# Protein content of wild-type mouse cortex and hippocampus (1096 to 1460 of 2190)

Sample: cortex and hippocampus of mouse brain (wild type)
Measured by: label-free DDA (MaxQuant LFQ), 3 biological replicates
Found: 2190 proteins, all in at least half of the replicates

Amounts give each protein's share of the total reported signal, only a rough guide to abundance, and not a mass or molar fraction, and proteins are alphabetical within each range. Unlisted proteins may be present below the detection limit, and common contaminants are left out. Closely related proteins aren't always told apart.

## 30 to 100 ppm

| gene | accession | description |
| --- | --- | --- |
| Abce1 | P61222 | ATP-binding cassette sub-family E member 1 |
| Ablim1 | Q8K4G5 | Actin-binding LIM protein 1 |
| Abracl | Q4KML4 | Costars family protein ABRACL |
| Acaa1a | Q921H8 | 3-ketoacyl-CoA thiolase A, peroxisomal |
| Aco1 | P28271 | Cytoplasmic aconitate hydratase |
| Acot2 | Q9QYR9 | Acyl-coenzyme A thioesterase 2, mitochondrial |
| Acp1 | Q9D358 | Low molecular weight phosphotyrosine protein phosphatase |
| Actn2 | Q9JI91 | Alpha-actinin-2 |
| Actr10 | Q9QZB7 | Actin-related protein 10 |
| Adam11 | Q9R1V4 | Disintegrin and metalloproteinase domain-containing protein 11 |
| Adgrl1 | Q80TR1 | Adhesion G protein-coupled receptor L1 |
| Adsl | P54822 | Adenylosuccinate lyase |
| Adss2 | P46664 | Adenylosuccinate synthetase isozyme 2 |
| Agap3 | Q8VHH5 | Arf-GAP with GTPase, ANK repeat and PH domain-containing protein 3 |
| Agk | Q9ESW4 | Acylglycerol kinase, mitochondrial |
| Ahsa1 | Q8BK64 | Activator of 90 kDa heat shock protein ATPase homolog 1 |
| Ak5 | Q920P5 | Adenylate kinase isoenzyme 5 |
| Akr7a2 | Q8CG76 | Aflatoxin B1 aldehyde reductase member 2 |
| Alad | P10518 | Delta-aminolevulinic acid dehydratase |
| Aldh1b1 | Q9CZS1 | Aldehyde dehydrogenase X, mitochondrial |
| Aldh4a1 | Q8CHT0 | Delta-1-pyrroline-5-carboxylate dehydrogenase, mitochondrial |
| Aldh9a1 | Q9JLJ2 | 4-trimethylaminobutyraldehyde dehydrogenase |
| Anxa2 | P07356 | Annexin A2 |
| Ap1g1 | P22892 | AP-1 complex subunit gamma-1 |
| Apoo | Q9DCZ4 | MICOS complex subunit Mic26 |
| Appl1 | Q8K3H0 | DCC-interacting protein 13-alpha |
| Arhgap1 | Q5FWK3 | Rho GTPase-activating protein 1 |
| Arl3 | Q9WUL7 | ADP-ribosylation factor-like protein 3 |
| Arl8b | Q9CQW2 | ADP-ribosylation factor-like protein 8B |
| Armc1 | Q9D7A8 | Armadillo repeat-containing protein 1 |
| Armc6 | Q8BNU0 | Armadillo repeat-containing protein 6 |
| Arrb1 | Q8BWG8 | Beta-arrestin-1 |
| Aspa | Q8R3P0 | Aspartoacylase |
| Atad1 | Q9D5T0 | Outer mitochondrial transmembrane helix translocase |
| Atg3 | Q9CPX6 | Ubiquitin-like-conjugating enzyme ATG3 |
| Atp1b3 | P97370 | Sodium/potassium-transporting ATPase subunit beta-3 |
| Banf1 | O54962 | Barrier-to-autointegration factor |
| Begain | Q68EF6 | Brain-enriched guanylate kinase-associated protein |
| Blmh | Q8R016 | Bleomycin hydrolase |
| Blvra | Q9CY64 | Biliverdin reductase A |
| Bsg | P18572 | Basigin |
| Btf3l4 | Q9CQH7 | Transcription factor BTF3 homolog 4 |
| C2cd2l | Q80X80 | Phospholipid transfer protein C2CD2L |
| C2cd4c | Q5HZI2 | C2 calcium-dependent domain-containing protein 4C |
| Cacnb4 | Q8R0S4 | Voltage-dependent L-type calcium channel subunit beta-4 |
| Cadm4 | Q8R464 | Cell adhesion molecule 4 |
| Camk1d | Q8BW96 | Calcium/calmodulin-dependent protein kinase type 1D |
| Camk4 | P08414 | Calcium/calmodulin-dependent protein kinase type IV |
| Cars1 | Q9ER72 | Cysteine--tRNA ligase, cytoplasmic |
| Ccar2 | Q8VDP4 | Cell cycle and apoptosis regulator protein 2 |
| Ccdc177 | Q3UHB8 | Coiled-coil domain-containing protein 177 |
| Cd82 | P40237 | CD82 antigen |
| Cdc42bpb | Q7TT50 | Serine/threonine-protein kinase MRCK beta |
| Cdh13 | Q9WTR5 | Cadherin-13 |
| Cdh2 | P15116 | Cadherin-2 |
| Chl1 | P70232 | Neural cell adhesion molecule L1-like protein |
| Chmp4b | Q9D8B3 | Charged multivesicular body protein 4b |
| Clip1 | Q922J3 | CAP-Gly domain-containing linker protein 1 |
| Clybl | Q8R4N0 | Citramalyl-CoA lyase, mitochondrial |
| Col4a1 | P02463 | Collagen alpha-1(IV) chain |
| Copa | Q8CIE6 | Coatomer subunit alpha |
| Cops6 | O88545 | COP9 signalosome complex subunit 6 |
| Cops7a | Q9CZ04 | COP9 signalosome complex subunit 7a |
| Cops8 | Q8VBV7 | COP9 signalosome complex subunit 8 |
| Crtc1 | Q68ED7 | CREB-regulated transcription coactivator 1 |
| Cryab | P23927 | Alpha-crystallin B chain |
| Cryz | P47199 | Quinone oxidoreductase |
| Csnk2a2 | O54833 | Casein kinase II subunit alpha' |
| Cspg5 | Q71M36 | Chondroitin sulfate proteoglycan 5 |
| Cttnbp2 | B9EJA2 | Cortactin-binding protein 2 |
| Cyb5a | P56395 | Cytochrome b5 |
| Cyb5r3 | Q9DCN2 | NADH-cytochrome b5 reductase 3 |
| Cyria | Q8BHZ0 | CYFIP-related Rac1 interactor A |
| Dazap1 | Q9JII5 | DAZ-associated protein 1 |
| Dclk2 | Q6PGN3 | Serine/threonine-protein kinase DCLK2 |
| Dctn3 | Q9Z0Y1 | Dynactin subunit 3 |
| Decr1 | Q9CQ62 | 2,4-dienoyl-CoA reductase [(3E)-enoyl-CoA-producing], mitochondrial |
| Dgkb | Q6NS52 | Diacylglycerol kinase beta |
| Dhrs1 | Q99L04 | Dehydrogenase/reductase SDR family member 1 |
| Dhx9 | O70133 | ATP-dependent RNA helicase A |
| Diras2 | Q5PR73 | GTP-binding protein Di-Ras2 |
| Dis3l2 | Q8CI75 | DIS3-like exonuclease 2 |
| Dlgap1 | Q9D415 | Disks large-associated protein 1 |
| Dnah3 | Q8BW94 | Dynein axonemal heavy chain 3 |
| Dnaja3 | Q99M87 | DnaJ homolog subfamily A member 3, mitochondrial |
| Dnajc11 | Q5U458 | DnaJ homolog subfamily C member 11 |
| Dnpep | Q9Z2W0 | Aspartyl aminopeptidase |
| Dpp10 | Q6NXK7 | Inactive dipeptidyl peptidase 10 |
| Dtna | Q9D2N4 | Dystrobrevin alpha |
| Dusp3 | Q9D7X3 | Dual specificity protein phosphatase 3 |
| Dynlrb1 | P62627 | Dynein light chain roadblock-type 1 |
| Eea1 | Q8BL66 | Early endosome antigen 1 |
| Eif1 | P48024 | Eukaryotic translation initiation factor 1 |
| Eif3a | P23116 | Eukaryotic translation initiation factor 3 subunit A |
| Eif3c | Q8R1B4 | Eukaryotic translation initiation factor 3 subunit C |
| Eif3d | O70194 | Eukaryotic translation initiation factor 3 subunit D |
| Eif5 | P59325 | Eukaryotic translation initiation factor 5 |
| Elob | P62869 | Elongin-B |
| Endod1 | Q8C522 | Endonuclease domain-containing 1 protein |
| Enoph1 | Q8BGB7 | Enolase-phosphatase E1 |
| Ephx2 | P34914 | Bifunctional epoxide hydrolase 2 |
| Erlin2 | Q8BFZ9 | Erlin-2 |
| Exoc8 | Q6PGF7 | Exocyst complex component 8 |
| Ezr | P26040 | Ezrin |
| Fabp7 | P51880 | Fatty acid-binding protein, brain |
| Fads2 | Q9Z0R9 | Acyl-CoA 6-desaturase |
| Fam136a | Q9CR98 | Protein FAM136A |
| Fam162a | Q9D6U8 | Protein FAM162A |
| Farp1 | F8VPU2 | FERM, ARHGEF and pleckstrin domain-containing protein 1 |
| Farsa | Q8C0C7 | Phenylalanine--tRNA ligase alpha subunit |
| Farsb | Q9WUA2 | Phenylalanine--tRNA ligase beta subunit |
| Fdps | Q920E5 | Farnesyl pyrophosphate synthase |
| Fkbp2 | P45878 | Peptidyl-prolyl cis-trans isomerase FKBP2 |
| Fkbp3 | Q62446 | Peptidyl-prolyl cis-trans isomerase FKBP3 |
| Fkbp8 | O35465 | Peptidyl-prolyl cis-trans isomerase FKBP8 |
| Flna | Q8BTM8 | Filamin-A |
| Fus | P56959 | RNA-binding protein FUS |
| Gabarapl2 | P60521 | Gamma-aminobutyric acid receptor-associated protein-like 2 |
| Gabbr2 | Q80T41 | Gamma-aminobutyric acid type B receptor subunit 2 |
| Gart | Q64737 | Trifunctional purine biosynthetic protein adenosine-3 |
| Get3 | O54984 | ATPase GET3 |
| Gmpr | Q9DCZ1 | GMP reductase 1 |
| Gna11 | P21278 | Guanine nucleotide-binding protein subunit alpha-11 |
| Gna13 | P27601 | Guanine nucleotide-binding protein subunit alpha-13 |
| Gng7 | Q61016 | Guanine nucleotide-binding protein G(I)/G(S)/G(O) subunit gamma-7 |
| Gnl1 | P36916 | Guanine nucleotide-binding protein-like 1 |
| Gps1 | Q99LD4 | COP9 signalosome complex subunit 1 |
| Gpx4 | O70325 | Phospholipid hydroperoxide glutathione peroxidase GPX4 |
| Gria3 | Q9Z2W9 | Glutamate receptor 3 |
| Gripap1 | Q8VD04 | GRIP1-associated protein 1 |
| Grk2 | Q99MK8 | Beta-adrenergic receptor kinase 1 |
| Grm2 | Q14BI2 | Metabotropic glutamate receptor 2 |
| Gspt1 | Q8R050 | Eukaryotic peptide chain release factor GTP-binding subunit ERF3A |
| Gsr | P47791 | Glutathione reductase, mitochondrial |
| Gucy1b1 | O54865 | Guanylate cyclase soluble subunit beta-1 |
| H1-5 | P43276 | Histone H1.5 |
| H2ax | P27661 | Histone H2AX |
| H2az2/H2az1 | Q3THW5 | Histone H2A.V |
| Hdgf | P51859 | Hepatoma-derived growth factor |
| Hdgfl3 | Q9JMG7 | Hepatoma-derived growth factor-related protein 3 |
| Hebp1 | Q9R257 | Heme-binding protein 1 |
| Hgs | Q99LI8 | Hepatocyte growth factor-regulated tyrosine kinase substrate |
| Hint2 | Q9D0S9 | Adenosine 5'-monophosphoramidase HINT2 |
| Hip1r | Q9JKY5 | Huntingtin-interacting protein 1-related protein |
| Hmox2 | O70252 | Heme oxygenase 2 |
| Hnrnpf | Q9Z2X1 | Heterogeneous nuclear ribonucleoprotein F |
| Hnrnph1 | O35737 | Heterogeneous nuclear ribonucleoprotein H |
| Hnrnpll | Q921F4 | Heterogeneous nuclear ribonucleoprotein L-like |
| Hp1bp3 | Q3TEA8 | Heterochromatin protein 1-binding protein 3 |
| Hsd17b10 | O08756 | 3-hydroxyacyl-CoA dehydrogenase type-2 |
| Hsd17b4 | P51660 | Peroxisomal multifunctional enzyme type 2 |
| Hspg2 | Q05793 | Basement membrane-specific heparan sulfate proteoglycan core protein |
| Huwe1 | Q7TMY8 | E3 ubiquitin-protein ligase HUWE1 |
| Impact | O55091 | Protein IMPACT |
| Inpp1 | P49442 | Inositol polyphosphate 1-phosphatase |
| Inpp4a | Q9EPW0 | Inositol polyphosphate-4-phosphatase type I A |
| Isyna1 | Q9JHU9 | Inositol-3-phosphate synthase 1 |
| Itpr1 | P11881 | Inositol 1,4,5-trisphosphate-gated calcium channel ITPR1 |
| Itsn1 | Q9Z0R4 | Intersectin-1 |
| Jpt1 | P97825 | Jupiter microtubule associated homolog 1 |
| Kcna1/Kcna3 | P16388 | Potassium voltage-gated channel subfamily A member 1 |
| Kctd16 | Q5DTY9 | BTB/POZ domain-containing protein KCTD16 |
| Klc2 | O88448 | Kinesin light chain 2 |
| Kras | P32883 | GTPase KRas |
| Lamc1 | P02468 | Laminin subunit gamma-1 |
| Lancl1 | O89112 | Glutathione S-transferase LANCL1 |
| Lgals1 | P16045 | Galectin-1 |
| Lin7b | O88951 | Protein lin-7 homolog B |
| Lrrc57 | Q9D1G5 | Leucine-rich repeat-containing protein 57 |
| Lrrc59 | Q922Q8 | Leucine-rich repeat-containing protein 59 |
| Mal2 | Q8BI08 | Protein MAL2 |
| Map7d1 | A2AJI0 | MAP7 domain-containing protein 1 |
| Map7d2 | A2AG50 | MAP7 domain-containing protein 2 |
| Mapre1 | Q61166 | Microtubule-associated protein RP/EB family member 1 |
| Mcu | Q3UMR5 | Calcium uniporter protein, mitochondrial |
| Mff | Q6PCP5 | Mitochondrial fission factor |
| Mlf2 | Q99KX1 | Myeloid leukemia factor 2 |
| Mpc2 | Q9D023 | Mitochondrial pyruvate carrier 2 |
| Mpi | Q924M7 | Mannose-6-phosphate isomerase |
| Mpst | Q99J99 | 3-mercaptopyruvate sulfurtransferase |
| Mrpl12 | Q9DB15 | Large ribosomal subunit protein bL12m |
| Mtch1 | Q791T5 | Mitochondrial carrier homolog 1 |
| Mtdh | Q80WJ7 | Protein LYRIC |
| Mtfr1l | Q9CWE0 | Mitochondrial fission regulator 1-like |
| Mthfd1l | Q3V3R1 | Monofunctional C1-tetrahydrofolate synthase, mitochondrial |
| Myh11 | O08638 | Myosin-11 |
| Myl12b | Q3THE2 | Myosin regulatory light chain 12B |
| Nap1l4 | Q78ZA7 | Nucleosome assembly protein 1-like 4 |
| Nceh1 | Q8BLF1 | Neutral cholesterol ester hydrolase 1 |
| Nckipsd | Q9ESJ4 | NCK-interacting protein with SH3 domain |
| Ncs1 | Q8BNY6 | Neuronal calcium sensor 1 |
| Ndrg4 | Q8BTG7 | Protein NDRG4 |
| Ndufa3 | Q9CQ91 | NADH dehydrogenase [ubiquinone] 1 alpha subcomplex subunit 3 |
| Ndufb1 | P0DN34 | NADH dehydrogenase [ubiquinone] 1 beta subcomplex subunit 1 |
| Ndufv3 | Q8BK30 | NADH dehydrogenase [ubiquinone] flavoprotein 3, mitochondrial |
| Nisch | Q80TM9 | Nischarin |
| Nptxr | Q99J85 | Neuronal pentraxin receptor |
| Nrxn3 | Q6P9K9 | Neurexin-3 |
| Nt5c | Q9JM14 | 5'(3')-deoxyribonucleotidase, cytosolic type |
| Nt5dc3 | Q3UHB1 | 5'-nucleotidase domain-containing protein 3 |
| Nudt11/Nudt10 | P0C028 | Diphosphoinositol polyphosphate phosphohydrolase 3-beta |
| Nutf2 | P61971 | Nuclear transport factor 2 |
| Ociad2 | Q9D8W7 | OCIA domain-containing protein 2 |
| Pa2g4 | P50580 | Proliferation-associated protein 2G4 |
| Pacsin2 | Q9WVE8 | Protein kinase C and casein kinase substrate in neurons protein 2 |
| Pak3 | Q61036 | Serine/threonine-protein kinase PAK 3 |
| Pals2 | Q9JLB0 | Protein PALS2 |
| Pdcd5 | P56812 | Programmed cell death protein 5 |
| Pdcd6 | P12815 | Programmed cell death protein 6 |
| Pde1a | Q61481 | Dual specificity calcium/calmodulin-dependent 3',5'-cyclic nucleotide phosphodiesterase 1A |
| Pde1b | Q01065 | Dual specificity calcium/calmodulin-dependent 3',5'-cyclic nucleotide phosphodiesterase 1B |
| Pdia4 | P08003 | Protein disulfide-isomerase A4 |
| Pdia6 | Q922R8 | Protein disulfide-isomerase A6 |
| Pex5l | Q8C437 | PEX5-related protein |
| Pfdn1 | Q9CWM4 | Prefoldin subunit 1 |
| Pgls | Q9CQ60 | 6-phosphogluconolactonase |
| Picalm | Q7M6Y3 | Phosphatidylinositol-binding clathrin assembly protein |
| Pip4k2c | Q91XU3 | Phosphatidylinositol 5-phosphate 4-kinase type-2 gamma |
| Pld3 | O35405 | 5'-3' exonuclease PLD3 |
| Plxna4 | Q80UG2 | Plexin-A4 |
| Por | P37040 | NADPH--cytochrome P450 reductase |
| Ppm1a | P49443 | Protein phosphatase 1A |
| Ppm1b | P36993 | Protein phosphatase 1B |
| Ppp1cc | P63087 | Serine/threonine-protein phosphatase PP1-gamma catalytic subunit |
| Ppp1r1b | Q60829 | Protein phosphatase 1 regulatory subunit 1B |
| Ppp1r2 | Q9DCL8 | Protein phosphatase inhibitor 2 |
| Ppt1 | O88531 | Palmitoyl-protein thioesterase 1 |
| Prepl | Q8C167 | Prolyl endopeptidase-like |
| Prkar1a | Q9DBC7 | cAMP-dependent protein kinase type I-alpha regulatory subunit |
| Prkar1b | P12849 | cAMP-dependent protein kinase type I-beta regulatory subunit |
| Prkcsh | O08795 | Glucosidase 2 subunit beta |
| Prpsap2 | Q8R574 | Phosphoribosyl pyrophosphate synthase-associated protein 2 |
| Prrc2c | Q3TLH4 | Protein PRRC2C |
| Prxl2a | Q9CYH2 | Peroxiredoxin-like 2A |
| Prxl2b | Q9DB60 | Prostamide/prostaglandin F synthase |
| Psap | Q61207 | Prosaposin |
| Psma4 | Q9R1P0 | Proteasome subunit alpha type-4 |
| Psmb3 | Q9R1P1 | Proteasome subunit beta type-3 |
| Psmb4 | P99026 | Proteasome subunit beta type-4 |
| Psmd1 | Q3TXS7 | 26S proteasome non-ATPase regulatory subunit 1 |
| Psmd13 | Q9WVJ2 | 26S proteasome non-ATPase regulatory subunit 13 |
| Psmd3 | P14685 | 26S proteasome non-ATPase regulatory subunit 3 |
| Psmd4 | O35226 | 26S proteasome non-ATPase regulatory subunit 4 |
| Psmd6 | Q99JI4 | 26S proteasome non-ATPase regulatory subunit 6 |
| Psmd7 | P26516 | 26S proteasome non-ATPase regulatory subunit 7 |
| Psmd9 | Q9CR00 | 26S proteasome non-ATPase regulatory subunit 9 |
| Pspc1 | Q8R326 | Paraspeckle component 1 |
| Ptpn11 | P35235 | Tyrosine-protein phosphatase non-receptor type 11 |
| Pzp | Q61838 | Pregnancy zone protein |
| Rab21 | P35282 | Ras-related protein Rab-21 |
| Rab3gap1 | Q80UJ7 | Rab3 GTPase-activating protein catalytic subunit |
| Rab5a | Q9CQD1 | Ras-related protein Rab-5A |
| Rab5b | P61021 | Ras-related protein Rab-5B |
| Rabggta | Q9JHK4 | Geranylgeranyl transferase type-2 subunit alpha |
| Rap1gap | A2ALS5 | Rap1 GTPase-activating protein 1 |
| Rap2a | Q80ZJ1 | Ras-related protein Rap-2a |
| Rbbp7 | Q60973 | Histone-binding protein RBBP7 |
| Rbbp9 | O88851 | Serine hydrolase RBBP9 |
| Rbm14 | Q8C2Q3 | RNA-binding protein 14 |
| Rbm3 | O89086 | RNA-binding protein 3 |
| Rcn2 | Q8BP92 | Reticulocalbin-2 |
| Rdx | P26043 | Radixin |
| Relch | Q148V7 | RAB11-binding protein RELCH |
| Rgs6 | Q9Z2H2 | Regulator of G-protein signaling 6 |
| Rnf20 | Q5DTM8 | E3 ubiquitin-protein ligase BRE1A |
| Rnpep | Q8VCT3 | Aminopeptidase B |
| Robo2 | Q7TPD3 | Roundabout homolog 2 |
| Rpl13a | P19253 | Large ribosomal subunit protein uL13 |
| Rpl18 | P35980 | Large ribosomal subunit protein eL18 |
| Rpl36 | P47964 | Large ribosomal subunit protein eL36 |
| Rpl36a | P83882 | Large ribosomal subunit protein eL42 |
| Rpl38 | Q9JJI8 | Large ribosomal subunit protein eL38 |
| Rplp2 | P99027 | Large ribosomal subunit protein P2 |
| Rpn1 | Q91YQ5 | Dolichyl-diphosphooligosaccharide--protein glycosyltransferase subunit 1 |
| Rps10 | P63325 | Small ribosomal subunit protein eS10 |
| Rps13 | P62301 | Small ribosomal subunit protein uS15 |
| Rps15 | P62843 | Small ribosomal subunit protein uS19 |
| Rps15a | P62245 | Small ribosomal subunit protein uS8 |
| Rps21 | Q9CQR2 | Small ribosomal subunit protein eS21 |
| Rps26 | P62855 | Small ribosomal subunit protein eS26 |
| Rps27l | Q6ZWY3 | Small ribosomal subunit protein eS27-like |
| Rps28 | P62858 | Small ribosomal subunit protein eS28 |
| Rps29 | P62274 | Small ribosomal subunit protein uS14 |
| Rps9 | Q6ZWN5 | Small ribosomal subunit protein uS4 |
| RTRAF | Q9CQE8 | RNA transcription, translation and transport factor protein |
| Ryr2 | E9Q401 | Ryanodine receptor 2 |
| Sacm1l | Q9EP69 | Phosphatidylinositol-3-phosphatase SAC1 |
| Sbf1 | Q6ZPE2 | Myotubularin-related protein 5 |
| Scamp5 | Q9JKD3 | Secretory carrier-associated membrane protein 5 |
| Sccpdh | Q8R127 | Saccharopine dehydrogenase-like oxidoreductase |
| Sec13 | Q9D1M0 | Protein SEC13 homolog |
| Sec14l2 | Q99J08 | SEC14-like protein 2 |
| Sec22b | O08547 | Vesicle-trafficking protein SEC22b |
| Serpinb6 | Q60854 | Serpin B6 |
| Sh3gl1 | Q62419 | Endophilin-A2 |
| Sh3gl3 | Q62421 | Endophilin-A3 |
| Shisa7 | Q8C3Q5 | Protein shisa-7 |
| Skt | A2AQ25 | Sickle tail protein |
| Slc12a2 | P55012 | Solute carrier family 12 member 2 |
| Slc27a4 | Q91VE0 | Long-chain fatty acid transport protein 4 |
| Slc2a1 | P17809 | Solute carrier family 2, facilitated glucose transporter member 1 |
| Slc30a3 | P97441 | Probable proton-coupled zinc antiporter SLC30A3 |
| Smap1 | Q91VZ6 | Stromal membrane-associated protein 1 |
| Sms | P97355 | Spermine synthase |
| Snd1 | Q78PY7 | Staphylococcal nuclease domain-containing protein 1 |
| Snph | Q80U23 | Syntaphilin |
| Snrpn/Snrpb | P63163 | Small nuclear ribonucleoprotein-associated protein N |
| Snx1 | Q9WV80 | Sorting nexin-1 |
| Snx2 | Q9CWK8 | Sorting nexin-2 |
| Snx6 | Q6P8X1 | Sorting nexin-6 |
| Sorbs2 | Q3UTJ2 | Sorbin and SH3 domain-containing protein 2 |
| Sparcl1 | P70663 | SPARC-like protein 1 |
| Srgap3 | Q812A2 | SLIT-ROBO Rho GTPase-activating protein 3 |
| Srsf2 | Q62093 | Serine/arginine-rich splicing factor 2 |
| Srsf4 | Q8VE97 | Serine/arginine-rich splicing factor 4 |
| Ssb | P32067 | Lupus La protein homolog |
| Stam | P70297 | Signal transducing adapter molecule 1 |
| Stmn2 | P55821 | Stathmin-2 |
| Stx7 | O70439 | Syntaxin-7 |
| Sugt1 | Q9CX34 | Protein SGT1 homolog |
| Sult4a1 | P63046 | Sulfotransferase 4A1 |
| Sumo2 | P61957 | Small ubiquitin-related modifier 2 |
| Syn3 | Q8JZP2 | Synapsin-3 |
| Syne1 | Q6ZWR6 | Nesprin-1 |
| Syt2 | P46097 | Synaptotagmin-2 |
| Tagln | P37804 | Transgelin |
| Tbc1d10b | Q8BHL3 | TBC1 domain family member 10B |
| Tbca | P48428 | Tubulin-specific chaperone A |
| Tecpr1 | Q80VP0 | Tectonin beta-propeller repeat-containing protein 1 |
| Tecr | Q9CY27 | Very-long-chain enoyl-CoA reductase |
| Thop1 | Q8C1A5 | Thimet oligopeptidase |
| Timm13 | P62075 | Mitochondrial import inner membrane translocase subunit Tim13 |
| Timm8a1 | Q9WVA2 | Mitochondrial import inner membrane translocase subunit Tim8 A |
| Tln1 | P26039 | Talin-1 |
| Tmed10 | Q9D1D4 | Transmembrane emp24 domain-containing protein 10 |
| Tmem30a | Q8VEK0 | Cell cycle control protein 50A |
| Tmsb4x | P20065 | Thymosin beta-4 |
| Tollip | Q9QZ06 | Toll-interacting protein |
| Tpd52l2 | Q9CYZ2 | Tumor protein D54 |
| Tppp3 | Q9CRB6 | Tubulin polymerization-promoting protein family member 3 |
| Tra2b | P62996 | Transformer-2 protein homolog beta |
| Trim28 | Q62318 | Transcription intermediary factor 1-beta |
| Trim9 | Q8C7M3 | E3 ubiquitin-protein ligase TRIM9 |
| Trio | Q0KL02 | Triple functional domain protein |
| Tsn | Q62348 | Translin |
| Tst | P52196 | Thiosulfate sulfurtransferase |
| Tubb6 | Q922F4 | Tubulin beta-6 chain |
| Twf1 | Q91YR1 | Twinfilin-1 |
| Txndc17 | Q9CQM5 | Thioredoxin domain-containing protein 17 |
| U2af1/U2af1l4 | Q9D883 | Splicing factor U2AF 35 kDa subunit |
| Uba2 | Q9Z1F9 | SUMO-activating enzyme subunit 2 |
| Ube2m | P61082 | NEDD8-conjugating enzyme Ubc12 |
| Ube2o | Q6ZPJ3 | (E3-independent) E2 ubiquitin-conjugating enzyme UBE2O |
| Ube3a | O08759 | Ubiquitin-protein ligase E3A |
| Ubqln2 | Q9QZM0 | Ubiquilin-2 |
| Uchl3/Uchl4 | Q9JKB1 | Ubiquitin carboxyl-terminal hydrolase isozyme L3 |
| Unc13a | Q4KUS2 | Protein unc-13 homolog A |
| Usp7 | Q6A4J8 | Ubiquitin carboxyl-terminal hydrolase 7 |
| Vamp1 | Q62442 | Vesicle-associated membrane protein 1 |
| Vbp1 | P61759 | Prefoldin subunit 3 |
| Vps29 | Q9QZ88 | Vacuolar protein sorting-associated protein 29 |
| Wasf3 | Q8VHI6 | Actin-binding protein WASF3 |
| Wdr13 | Q91V09 | WD repeat-containing protein 13 |
| Xpnpep1 | Q6P1B1 | Xaa-Pro aminopeptidase 1 |
| Zc2hc1a | Q8BJH1 | Zinc finger C2HC domain-containing protein 1A |